# Saccharomyces cerevisiae L-asparaginase 1 (ASP1) [P38986]

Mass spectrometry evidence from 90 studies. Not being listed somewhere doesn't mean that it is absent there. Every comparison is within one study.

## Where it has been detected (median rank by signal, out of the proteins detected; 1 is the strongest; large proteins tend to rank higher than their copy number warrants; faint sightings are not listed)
cultured cells  no. 790 of 3000 (83 studies, middle half 570 to 1000)
colonies  no. 1300 of 2500 (1 study)
meiotic cells  no. 1700 of 2600 (1 study)

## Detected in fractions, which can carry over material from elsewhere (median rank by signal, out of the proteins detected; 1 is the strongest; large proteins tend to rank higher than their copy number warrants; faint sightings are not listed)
cultured cells, nucleus  no. 330 of 3300 (1 study)
cultured cells, cytosol  no. 470 of 2600 (1 study)
cultured cells, soluble fraction  no. 640 of 2700 (2 studies, 520 to 760)
cultured cells, chromatin  no. 810 of 4000 (1 study)

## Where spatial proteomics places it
cytosol  yeast cells

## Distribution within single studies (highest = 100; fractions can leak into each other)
fractions of cultured cells: whole 100, crude membranes 12, carbonate-washed membranes 11, ER membranes, Rtn1 immunoisolation 5
fractions of cultured cells: 100 kDa filter retentate 100, 50 kDa filter retentate 17, 30 kDa filter retentate 2
fractions of cultured cells: cytosol 100, 3,000 g pellet 27, 1,000 g pellet 25, 6,000 g pellet 19, down to 78,000 g pellet 1

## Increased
Hsf1 depletion with Msn2/Msn4 deletion vs wild type, at 37 °C for 60 min, in Saccharomyces cerevisiae cells: 1.6x (n=3)
2 h recovery vs YPE growth, wild type, in Saccharomyces cerevisiae cells: 1.6x (n=3)
desiccated and rehydrated soluble fraction vs total lysate, in clarified lysate of Saccharomyces cerevisiae BY4742 cells from log-phase culture: 1.7x (n=3)
37 °C vs 23 °C in wild type, in mitochondria isolated from Saccharomyces cerevisiae YPH499 cells: 1.7x (n=4)

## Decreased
tunicamycin (4 h) vs untreated, in wild-type Saccharomyces cerevisiae cells grown in SCD medium: 1.5x (n=4)
ups1Δ vs wild type, in Saccharomyces cerevisiae cells grown in synthetic complete glucose medium: 1.6x (n=4)
ethanol vs glucose as carbon source, wild type, in Saccharomyces cerevisiae cells: 1.9x (n=4)

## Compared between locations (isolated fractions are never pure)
pellet vs supernatant fraction, unstressed, in high-speed sedimentation fractions of cross-linked lysate of Saccharomyces cerevisiae cells expressing Myc-tagged Tpk3: 2.4x lower (n=3)

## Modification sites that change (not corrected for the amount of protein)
S223 phosphorylation (P38986): nitrogen starvation vs exponential growth, wild type, in Saccharomyces cerevisiae wild-type cells grown in synthetic dextrose complete medium: 1.6x lower (n=6)
S36 phosphorylation (P38986): nitrogen starvation vs exponential growth, wild type, in Saccharomyces cerevisiae wild-type cells grown in synthetic dextrose complete medium: 1.7x lower (n=6)